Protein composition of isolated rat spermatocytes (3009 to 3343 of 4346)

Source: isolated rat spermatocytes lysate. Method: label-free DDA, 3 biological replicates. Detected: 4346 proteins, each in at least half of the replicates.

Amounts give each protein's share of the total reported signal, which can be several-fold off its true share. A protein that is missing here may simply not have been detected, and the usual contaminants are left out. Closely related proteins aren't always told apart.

Rab23 (RAB23, member RAS oncogene family): 11 ppm; Bptf (Bromodomain PHD finger transcription factor): 11 ppm; Ptdss2 (Phosphatidylserine synthase 2): 11 ppm; LOC103689975 (Integrator complex subunit 1): 11 ppm, found in 2 of 3; Thoc6 (THO complex subunit 6 homolog): 11 ppm; Tpd52l2 (Tumor protein D54): 11 ppm; Prpf3 (Pre-mRNA-processing factor 3): 11 ppm; Fermt2 (Fermitin family member 2): 11 ppm; Smim1 (RCG31049, isoform CRA_a): 11 ppm; Nusap1 (Nucleolar and spindle-associated protein 1): 11 ppm; Hdac2 (Hdac2 protein): 11 ppm; Bcar1 (Breast cancer anti-estrogen resistance protein 1): 11 ppm, found in 2 of 3; Ddx21 (Nucleolar RNA helicase 2): 11 ppm; Nelfe (Negative elongation factor complex member E): 11 ppm; Ktn1 (Kinectin 1): 11 ppm; Actr1b (ARP1 actin-related protein 1 homolog B (Yeast)): 11 ppm; Tsc22d2 (Similar to TSC22 domain family protein 2 (TSC22-related-inducible leucine zipper protein 4)): 11 ppm; Cdh3 (Cadherin 3): 11 ppm; Pcf11 (PCF11 cleavage and polyadenylation factor subunit): 11 ppm; Crtap (Cartilage-associated protein): 11 ppm.
Pdcd6 (Programmed cell death protein 6): 11 ppm; Hdgf (Hepatoma-derived growth factor): 11 ppm; Cc2d1b (Coiled-coil and C2 domain-containing protein 1B): 11 ppm; Rraga (Ras-related GTP-binding protein A): 11 ppm; Acp1 (Low molecular weight phosphotyrosine protein phosphatase): 11 ppm; Wipf3 (WAS/WASL-interacting protein family member 3): 11 ppm; Rps12 (40S ribosomal protein S12): 11 ppm; Kdm3a (Lysine-specific demethylase 3A): 11 ppm; Hpf1 (Histone PARylation factor 1): 11 ppm; Hax1 (HS1 binding protein variant VIII): 11 ppm; Ehd3 (EH domain-containing protein 3): 11 ppm; Mum1 (PWWP domain-containing protein MUM1): 11 ppm; Abhd4 (Abhydrolase domain containing 4 (Predicted)): 11 ppm; Tmem165 (Putative divalent cation/proton antiporter TMEM165): 11 ppm; N6amt1 (N-6 adenine-specific DNA methyltransferase 1 (putative)): 11 ppm; Rfx4 (Regulatory factor X4): 11 ppm; Rfc4 (Replication factor C (Activator 1) 4 (Predicted), isoform CRA_a): 11 ppm; Fam49a (Family with sequence similarity 49, member A): 11 ppm; Spa17 (Sperm surface protein Sp17): 11 ppm; Rnps1 (RNA-binding protein with serine-rich domain 1): 11 ppm.
Cmtr1 (Cap-specific mRNA (nucleoside-2'-O-)-methyltransferase 1): 11 ppm; P4ha2 (Prolyl 4-hydroxylase subunit alpha 2): 11 ppm; Nsun2 (NOL1/NOP2/Sun domain family, member 2 (Predicted)): 11 ppm; Tubgcp3 (Gamma-tubulin complex component): 11 ppm; Ptk7 (Protein tyrosine kinase 7): 11 ppm; Scrn2 (Secernin-2): 11 ppm; Ctnnbl1 (Beta-catenin-like protein 1): 10 ppm; Plcb3 (1-phosphatidylinositol 4,5-bisphosphate phosphodiesterase beta-3): 10 ppm; Epn1 (Epsin-1): 10 ppm; Lsg1 (Large subunit GTPase 1 homolog): 10 ppm; Gstt2 (Glutathione S-transferase theta 2): 10 ppm; Ckap4 (Cytoskeleton-associated protein 4): 10 ppm; Dock1 (Dedicator of cyto-kinesis 1): 10 ppm; Smpd4 (Sphingomyelin phosphodiesterase 4): 10 ppm; Srsf10 (FUS interacting protein (Serine-arginine rich) 1): 10 ppm; Agbl5 (Cytosolic carboxypeptidase-like protein 5): 10 ppm; Smarcc1 (SWI/SNF-related, matrix-associated, actin-dependent regulator of chromatin, subfamily c, member 1): 10 ppm; Dnajc15 (DnaJ (Hsp40) homolog, subfamily C, member 15 (Predicted), isoform CRA_a): 10 ppm; Rcc1 (LOC682908 protein): 10 ppm; Vps33b (Vacuolar protein sorting-associated protein 33B): 10 ppm.
Hacd3 (Very-long-chain (3R)-3-hydroxyacyl-CoA dehydratase): 10 ppm; Synm (RCG24674, isoform CRA_e): 10 ppm; Wdr18 (RCG29171, isoform CRA_a): 10 ppm; Wasf2 (WAS protein family, member 2): 10 ppm; Dkc1 (H/ACA ribonucleoprotein complex subunit DKC1): 10 ppm; Ppil1 (Peptidyl-prolyl cis-trans isomerase): 10 ppm; Cmss1 (Protein CMSS1): 10 ppm; Hspb9 (Heat shock protein family B (small) member 9): 10 ppm; Sept11 (Septin 6 (Predicted), isoform CRA_b): 10 ppm; Tubgcp2 (Gamma-tubulin complex component): 10 ppm; Prp2l1 (Proline rich protein 2-like 1): 10 ppm; Lyzl6 (Lysozyme): 10 ppm; Engase (Endo-beta-N-acetylglucosaminidase): 10 ppm; Taf9b (Transcription initiation factor TFIID subunit 9B): 10 ppm, found in 2 of 3; Nudt10 (Nudix (nucleoside diphosphate-linked moiety X)-type motif 10): 10 ppm, found in 2 of 3; Bzw2 (Basic leucine zipper and W2 domain-containing protein 2): 10 ppm; Cchcr1 (Coiled-coil alpha-helical rod protein 1): 10 ppm; Bcas2 (BCAS2, pre-mRNA-processing factor): 10 ppm; Col6a1 (Collagen type VI alpha 1 chain): 10 ppm; Rap1gds1 (RAP1, GTP-GDP dissociation stimulator 1 (Predicted), isoform CRA_a): 10 ppm.
Fam188a (Family with sequence similarity 188, member A): 9.9 ppm; Itga1 (Integrin alpha-1): 9.9 ppm; Sdhaf1 (Succinate dehydrogenase assembly factor 1, mitochondrial): 9.9 ppm; Eif4g1 (Eukaryotic translation initiation factor 4 gamma, 1): 9.9 ppm; Bckdha (Branched chain ketoacid dehydrogenase E1, alpha polypeptide): 9.9 ppm; Gosr1 (Golgi SNAP receptor complex member 1): 9.9 ppm; Psmd10 (26S proteasome non-ATPase regulatory subunit 10): 9.9 ppm; Celf1 (CUGBP Elav-like family member 1): 9.8 ppm; Cd63 (Tetraspanin): 9.8 ppm; Becn1 (Beclin-1): 9.8 ppm; Mgst3 (Microsomal glutathione S-transferase 3): 9.8 ppm; Rpgr (Retinitis pigmentosa GTPase regulator): 9.7 ppm; Ccdc181 (Coiled-coil domain-containing protein 181): 9.7 ppm; Ciao1 (Probable cytosolic iron-sulfur protein assembly protein CIAO1): 9.7 ppm; Jagn1 (Protein jagunal homolog 1): 9.7 ppm; Adpgk (ADP-dependent glucokinase): 9.7 ppm; Wac (WW domain-containing adaptor with coiled-coil): 9.6 ppm; Thoc7 (THO complex 7): 9.6 ppm; Snrpf (Small nuclear ribonucleoprotein F): 9.6 ppm; Casc3 (Protein CASC3): 9.6 ppm.
Elp2 (Elongator complex protein 2): 9.6 ppm; Rp9 (Retinitis pigmentosa 9): 9.6 ppm; Pold3 (Polymerase (DNA-directed), delta 3, accessory subunit): 9.6 ppm; Osbp2 (Oxysterol-binding protein): 9.5 ppm; Srpk1 (SFRS protein kinase 1): 9.5 ppm; Coro2a (Coronin): 9.5 ppm; Fsip1 (Fibrous sheath-interacting protein 1): 9.5 ppm; Usp10 (Ubiquitin carboxyl-terminal hydrolase 10): 9.5 ppm; Fxr2 (FMR1 autosomal homolog 2): 9.5 ppm; Pdap1 (28 kDa heat- and acid-stable phosphoprotein): 9.5 ppm; Sdf2 (Stromal cell derived factor 2 (Predicted), isoform CRA_b): 9.5 ppm; Aga (N(4)-(Beta-N-acetylglucosaminyl)-L-asparaginase): 9.5 ppm; Xrn2 (5'-3' exoribonuclease 2): 9.5 ppm; Chd1 (Chromodomain helicase DNA-binding protein 1): 9.5 ppm; Nudt16l1 (Nudix hydrolase 16-like 1): 9.4 ppm; Atp9a (Phospholipid-transporting ATPase): 9.4 ppm; Nf1 (Neurofibromin): 9.4 ppm; Akap8 (A-kinase anchor protein 8): 9.4 ppm; Fn1 (Fibronectin): 9.4 ppm; Ptk2 (Focal adhesion kinase 1): 9.4 ppm.
Ncbp1 (Nuclear cap-binding protein subunit 1): 9.4 ppm; Srp14 (RCG26543, isoform CRA_b): 9.4 ppm; Wtap (Wilms tumor 1-associated protein): 9.3 ppm; Rnf213 (Ring finger protein 213): 9.3 ppm; LOC100909464 (Serine/threonine-protein phosphatase 2A 56 kDa regulatory subunit delta isoform-like): 9.3 ppm; Tmod3 (RCG25684, isoform CRA_a): 9.3 ppm; Triobp (TRIO and F-actin binding protein): 9.3 ppm; Gatad2b (GATA zinc finger domain containing 2B): 9.3 ppm; Lcp1 (Lymphocyte cytosolic protein 1): 9.2 ppm; LOC691895 (Ferritin): 9.2 ppm; Sumf1 (Sulfatase modifying factor 1 (Predicted)): 9.2 ppm; Map2 (Microtubule-associated protein): 9.2 ppm; Abi1 (Abi1 protein): 9.2 ppm; Jmy (Junction mediating and regulatory protein, p53 cofactor): 9.2 ppm; Bax (Apoptosis regulator BAX): 9.1 ppm; Commd9 (COMM domain containing 9): 9.1 ppm; Hmgn5 (High mobility group nucleosome-binding domain-containing protein 5): 9.1 ppm; Pom121 (Nuclear envelope pore membrane protein POM 121): 9 ppm; Rps6ka5 (Ribosomal protein S6 kinase): 9 ppm; Aptx (Aprataxin): 9 ppm.
Srp72 (Signal recognition particle subunit SRP72): 9 ppm; Mrpl22 (39S ribosomal protein L22, mitochondrial): 9 ppm; Med26 (Mediator complex subunit 26): 9 ppm; Nup160 (Nucleoporin 160): 8.9 ppm; Atp6v0a1 (V-type proton ATPase subunit a): 8.9 ppm; Abhd10 (Palmitoyl-protein thioesterase ABHD10, mitochondrial): 8.9 ppm; LOC100362453 (Serine/threonine-protein phosphatase): 8.9 ppm; Lypla2 (Acyl-protein thioesterase 2): 8.9 ppm; Usmg5 (Up-regulated during skeletal muscle growth protein 5): 8.9 ppm; Q66H33 (Uncharacterized protein C3orf38 homolog): 8.8 ppm; Prpf31 (PRP31 pre-mRNA processing factor 31 homolog (Yeast) (Predicted)): 8.8 ppm; Ppp2r5c (Protein phosphatase 2, regulatory subunit B', gamma): 8.8 ppm; LOC102556337 (Mitochondrial fission factor-like): 8.8 ppm; Tacc1 (Transforming, acidic coiled-coil-containing protein 1): 8.8 ppm; Baz1b (Bromodomain adjacent to zinc finger domain protein 1B): 8.8 ppm; Atad2 (ATPase family, AAA domain-containing 2): 8.8 ppm, found in 2 of 3; Klhl22 (Kelch-like protein 22): 8.7 ppm; Dmxl2 (Dmx-like 2): 8.7 ppm; Chfr (Checkpoint with forkhead and ring finger domains): 8.7 ppm; Clic1 (Chloride intracellular channel protein 1): 8.7 ppm.
Ica1l (Islet cell autoantigen 1-like protein): 8.7 ppm; Btrc (Beta-transducin repeat-containing E3 ubiquitin protein ligase): 8.7 ppm; Plxdc2 (Plexin domain containing 2): 8.6 ppm; Cep104 (Centrosomal protein of 104 kDa): 8.6 ppm; LOC100910636 (Zinc finger CW-type PWWP domain protein 1-like): 8.6 ppm, found in 2 of 3; Thap11 (THAP domain containing 11 (Predicted)): 8.6 ppm; Raver1 (Ribonucleoprotein PTB-binding 1): 8.6 ppm; Lrrc59 (Leucine-rich repeat-containing protein 59): 8.5 ppm; Unc119b (Malectin): 8.5 ppm; Fam98b (Family with sequence similarity 98, member B): 8.5 ppm; Mki67 (Marker of proliferation Ki-67): 8.5 ppm; Arf6 (ADP-ribosylation factor 6): 8.5 ppm; RGD1304587 (RGD1304587 protein): 8.5 ppm; Wdr91 (WD repeat-containing protein 91): 8.5 ppm; Csrp2 (Cysteine and glycine-rich protein 2): 8.5 ppm; Mrc1 (Mannose receptor, C type 1): 8.4 ppm; Ehd2 (EH domain-containing protein 2): 8.4 ppm; Baiap2l1 (BAR/IMD domain-containing adapter protein 2-like 1): 8.4 ppm; Dhx8 (DEAH (Asp-Glu-Ala-His) box polypeptide 8): 8.4 ppm; Odf1 (Outer dense fiber protein 1): 8.4 ppm.
Ctbp2 (C-terminal-binding protein 2): 8.4 ppm; Acadsb (Short/branched chain-specific acyl-CoA dehydrogenase, mitochondrial): 8.4 ppm; Fbll1 (Fibrillarin-like 1): 8.3 ppm; Mrpl45 (Mitochondrial ribosomal protein L45): 8.3 ppm; Dnajb12 (DnaJ (Hsp40) homolog, subfamily B, member 12): 8.3 ppm; Nsdhl (Sterol-4-alpha-carboxylate 3-dehydrogenase, decarboxylating): 8.3 ppm; Ptpn12 (Protein tyrosine phosphatase, non-receptor type 12): 8.3 ppm; Glmn (FKBP-associated protein, isoform CRA_a): 8.3 ppm; Cyb5a (Cytochrome b5): 8.2 ppm; Mgea5 (Protein O-GlcNAcase): 8.2 ppm; Smarce1 (SWI/SNF-related matrix-associated actin-dependent regulator of chromatin subfamily E member 1): 8.2 ppm; Exoc3 (Exocyst complex component 3): 8.2 ppm; Dcaf6 (DDB1 and CUL4-associated factor 6): 8.2 ppm; Plod2 (Procollagen-lysine,2-oxoglutarate 5-dioxygenase 2): 8.2 ppm; Tpm2 (Similar to tropomyosin 1, embryonic fibroblast-rat, isoform CRA_c): 8.2 ppm; Gpx1 (Glutathione peroxidase 1): 8.2 ppm; Maged1 (Melanoma-associated antigen D1): 8.1 ppm; Oplah (5-oxoprolinase): 8.1 ppm; Gemin2 (Gem-associated protein 2): 8.1 ppm; Kank1 (KN motif and ankyrin repeat domains 1): 8.1 ppm.
Catspere (Catsper channel auxiliary subunit epsilon): 8.1 ppm; Brd4 (Bromodomain-containing 4): 8.1 ppm; Mecr (Enoyl-[acyl-carrier-protein] reductase, mitochondrial): 8.1 ppm; Fn3krp (Fructosamine-3-kinase-related protein): 8.1 ppm, found in 2 of 3; Baz2a (Bromodomain adjacent to zinc finger domain, 2A): 8 ppm; Igbp1b (Immunoglobulin (CD79A)-binding protein 1b): 8 ppm; Tbc1d13 (TBC1 domain family, member 13): 8 ppm; Ddrgk1 (DDRGK domain-containing 1): 8 ppm; Dhx36 (ATP-dependent DNA/RNA helicase DHX36): 8 ppm; Gprc5a (G protein-coupled receptor, class C, group 5, member A): 7.9 ppm, found in 2 of 3; Col12a1 (Collagen alpha-1(XII) chain): 7.9 ppm; Luc7l2 (LUC7-like 2 (S. cerevisiae)): 7.9 ppm; Dicer1 (Dicer 1 ribonuclease III): 7.9 ppm; Kif2c (Kinesin-like protein): 7.9 ppm; Lars2 (Leucyl-tRNA synthetase 2): 7.9 ppm; Kdelc1 (KDEL (Lys-Asp-Glu-Leu) containing 1, isoform CRA_a): 7.9 ppm; Lsm8 (LSM8 homolog, U6 small nuclear RNA associated (S. cerevisiae)): 7.9 ppm; Smarcd1 (SWI/SNF related, matrix associated, actin dependent regulator of chromatin, subfamily d, member 1 (Predicted)): 7.9 ppm; Pde12 (2',5'-phosphodiesterase 12): 7.9 ppm; Ifitm2 (Interferon induced transmembrane protein 2): 7.9 ppm, found in 2 of 3.
Hat1 (Histone acetyltransferase type B catalytic subunit): 7.8 ppm; Tbc1d17 (TBC1 domain family, member 17): 7.8 ppm; Sirt3 (Sirtuin (Silent mating type information regulation 2 homolog) 3 (S. cerevisiae)): 7.8 ppm; Vps13c (Uncharacterized protein): 7.7 ppm; Ptcd3 (Pentatricopeptide repeat domain 3): 7.7 ppm; Pdlim5 (PDZ and LIM domain protein 5): 7.7 ppm; Ccdc158 (Coiled-coil domain-containing 158): 7.7 ppm; Wapl (WAPL cohesin release factor): 7.7 ppm; Slc27a6 (Solute carrier family 27 (Fatty acid transporter), member 6 (Predicted)): 7.7 ppm; Snap23 (Synaptosomal-associated protein): 7.7 ppm; Bst2 (Bone marrow stromal antigen 2): 7.7 ppm; Ctsb (Cathepsin B): 7.7 ppm; Hells (Helicase, lymphoid-specific): 7.7 ppm; Trmt5 (tRNA (guanine(37)-N1)-methyltransferase): 7.7 ppm; Med23 (Mediator of RNA polymerase II transcription subunit 23): 7.7 ppm; Ttc30a2 (Tetratricopeptide repeat protein 30A2): 7.6 ppm; Abcd3 (ATP-binding cassette sub-family D member 3): 7.6 ppm; Yeats4 (YEATS domain containing 4 (Predicted), isoform CRA_b): 7.6 ppm; Rbm46 (RNA-binding motif protein 46): 7.6 ppm; Lrrc8a (Volume-regulated anion channel subunit LRRC8A): 7.6 ppm, found in 2 of 3.
Pls3 (Plastin 3 (T-isoform), isoform CRA_a): 7.6 ppm; Kif21a (Kinesin family member 21A): 7.6 ppm; Smc1a (Structural maintenance of chromosomes protein 1A): 7.6 ppm; Swap70 (SWAP complex protein (Predicted), isoform CRA_b): 7.6 ppm, found in 2 of 3; Lrrfip1 (Leucine-rich repeat flightless-interacting protein 1): 7.6 ppm; Vwa5a (von Willebrand factor A domain-containing protein 5A): 7.6 ppm; Snx18 (Sorting nexin): 7.6 ppm; Cdk5 (Cyclin-dependent kinase 5): 7.5 ppm; Smpd1 (Sphingomyelin phosphodiesterase): 7.5 ppm; Zc3h15 (Zinc finger CCCH domain-containing protein 15): 7.5 ppm; Tcf20 (Transcription factor 20): 7.5 ppm; Gtf2h4 (General transcription factor IIH subunit 4): 7.4 ppm; Uaca (Uveal autoantigen with coiled-coil domains and ankyrin repeats): 7.4 ppm; Ppig (Peptidyl-prolyl cis-trans isomerase G): 7.4 ppm; Rbbp7 (Histone-binding protein RBBP7): 7.4 ppm; Ppil2 (Peptidylprolyl isomerase (Cyclophilin)-like 2): 7.4 ppm; Twf2 (Protein tyrosine kinase 9-like (A6-related protein) (Predicted), isoform CRA_b): 7.4 ppm; Pbrm1 (Polybromo 1): 7.4 ppm; Ift80 (Intraflagellar transport protein 80 homolog): 7.4 ppm; Cfap20 (Cilia- and flagella-associated protein 20): 7.4 ppm.
Fam120a (Family with sequence similarity 120A): 7.4 ppm; Tarsl2 (Threonyl-tRNA synthetase-like 2): 7.4 ppm; Znf22 (Zinc finger protein 22): 7.4 ppm; Supt6h (SPT6 homolog, histone chaperone): 7.4 ppm; Aftph (Aftiphilin): 7.4 ppm; Camk2d (Calcium/calmodulin-dependent protein kinase type II subunit delta): 7.3 ppm; Vrk1 (Vaccinia related kinase 1): 7.3 ppm; Gga1 (Golgi associated, gamma adaptin ear containing, ARF binding protein 1): 7.3 ppm; Fndc3a (Fibronectin type III domain containing 3a (Predicted), isoform CRA_a): 7.3 ppm; Stam (Signal transducing adaptor molecule): 7.3 ppm; Angel2 (Angel homolog 2): 7.3 ppm; Mcrip1 (Mapk-regulated corepressor-interacting protein 1): 7.3 ppm; Hpcal1 (Hippocalcin-like protein 1): 7.3 ppm; Lgmn (Legumain): 7.3 ppm; Cstf2 (Cleavage stimulation factor subunit 2): 7.3 ppm; M6pr (Cation-dependent mannose-6-phosphate receptor): 7.3 ppm; Esd (S-formylglutathione hydrolase): 7.3 ppm; Eif2s3y (Eukaryotic translation initiation factor 2 subunit 3, Y-linked): 7.2 ppm; Tns1 (Tensin 1): 7.2 ppm; Rab3a (Ras-related protein Rab-3A): 7.2 ppm.
Usp40 (Ubiquitin-specific peptidase 40): 7.2 ppm; Gbp2 (Guanylate-binding protein 2): 7.2 ppm; Inpp5k (Inositol polyphosphate-5-phosphatase K): 7.2 ppm; Tyms (Thymidylate synthase): 7.2 ppm; Nosip (Nitric oxide synthase-interacting protein): 7.2 ppm; Mnat1 (MNAT CDK-activating kinase assembly factor 1): 7.2 ppm; Itpr1 (Inositol 1,4,5-trisphosphate receptor type 1): 7.2 ppm; Tyw1 (Radical S-adenosyl methionine and flavodoxin domains 1 (Predicted), isoform CRA_a): 7.2 ppm; Trappc3 (Trafficking protein particle complex subunit 3): 7.2 ppm; Rbm5 (RNA-binding protein 5): 7.2 ppm; Dhrs7b (Dehydrogenase/reductase SDR family member 7B): 7.2 ppm; Lsr (Lipolysis-stimulated lipoprotein receptor): 7.2 ppm; Rufy1 (RUN and FYVE domain-containing 1): 7.2 ppm; Gpx8 (Glutathione peroxidase): 7.1 ppm; Rtf1 (Rtf1, Paf1/RNA polymerase II complex component, homolog (S. cerevisiae)): 7.1 ppm; Ddhd2 (DDHD domain containing 2): 7.1 ppm; Ppp1r10 (Protein phosphatase 1, regulatory subunit 10): 7.1 ppm; Gsdma (Gasdermin A): 7.1 ppm; Map7 (Microtubule-associated protein 7): 7.1 ppm; Mrps34 (Mitochondrial ribosomal protein S34): 7.1 ppm.
Ddx59 (DEAD (Asp-Glu-Ala-Asp) box polypeptide 59): 7 ppm; Rab11fip5 (RAB11 family-interacting protein 5): 7 ppm; Rps4x (40S ribosomal protein S4): 7 ppm; Sorbs3 (Sorbin and SH3 domain containing 3): 7 ppm; Gba (Glucosylceramidase): 7 ppm; Patl1 (Protein PAT1 homolog 1): 7 ppm; Ahdc1 (AT hook, DNA-binding motif,-containing 1): 7 ppm; Tmsb10 (Thymosin beta-10): 7 ppm; Rsbn1 (Round spermatid basic protein 1): 7 ppm; Ralbp1 (RalA-binding protein 1): 6.9 ppm; Ift22 (Intraflagellar transport protein 22 homolog): 6.9 ppm; Wdfy3 (WD repeat and FYVE domain-containing 3): 6.9 ppm; Ctnna1 (Catenin (Cadherin associated protein), alpha 1): 6.9 ppm; Ctnna2 (Catenin alpha 2): 6.9 ppm; Tnks1bp1 (Tankyrase 1-binding protein 1): 6.8 ppm; Purb (Transcriptional regulator protein Pur-beta): 6.8 ppm; Cstf1 (Cleavage stimulation factor subunit 1): 6.8 ppm; Fam134c (Fam134c protein): 6.8 ppm; Tsr1 (RCG34104, isoform CRA_a): 6.8 ppm; Chaf1b (Chromatin assembly factor 1 subunit B): 6.8 ppm.
Pola1 (DNA polymerase): 6.8 ppm; Polr2g (DNA-directed RNA polymerase II subunit RPB7): 6.7 ppm; Ppp1r14a (Protein phosphatase 1 regulatory subunit 14A): 6.7 ppm; Nop2 (NOP2 nucleolar protein): 6.7 ppm; Wdr77 (Methylosome protein WDR77): 6.7 ppm; Igtp (Interferon gamma-induced GTPase): 6.7 ppm; Man2a2 (Alpha-mannosidase): 6.7 ppm, found in 2 of 3; Cpsf6 (Cleavage and polyadenylation specific factor 6, 68kDa (Predicted), isoform CRA_b): 6.7 ppm; LOC100362109 (Uncharacterized protein): 6.7 ppm, found in 2 of 3; Acot1 (Acyl-coenzyme A thioesterase 1): 6.7 ppm; Btd (Biotinidase): 6.7 ppm; Prpf4b (Serine/threonine-protein kinase PRP4 homolog): 6.6 ppm; Mta3 (Metastasis-associated 1 family, member 3): 6.6 ppm; Fam98c (Family with sequence similarity 98, member C): 6.6 ppm; Akr1c9 (3-alpha-hydroxysteroid dehydrogenase): 6.6 ppm.